# PF3D7_1416400 Uncharacterized protein in Plasmodium falciparum

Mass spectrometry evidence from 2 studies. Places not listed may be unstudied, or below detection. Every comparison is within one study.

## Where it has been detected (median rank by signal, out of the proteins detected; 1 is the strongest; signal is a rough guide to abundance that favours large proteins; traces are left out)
- stage V gametocytes: no. 1300 of 2300 (1 study)
- gametocytes: no. 2500 of 4300 (1 study)
- cultured cells: no. 2800 of 4100 (1 study)

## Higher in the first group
- Plasmodium falciparum IGP2 gametocytes in cultured human red blood cells | DPL deletion vs wild type, day 6 | 1.7× (n=4)
- Plasmodium falciparum IGP2 gametocytes in cultured human red blood cells | DPL deletion vs wild type, day 9 | 1.7× (n=4)

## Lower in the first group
- Plasmodium falciparum gametocytes in cultured human red blood cells | GD1 knockout vs wild type, day 3 | 2× (n=5)
- Plasmodium falciparum gametocytes in cultured human red blood cells | GD1 knockout vs wild type, day 5 | 3.3× (n=5)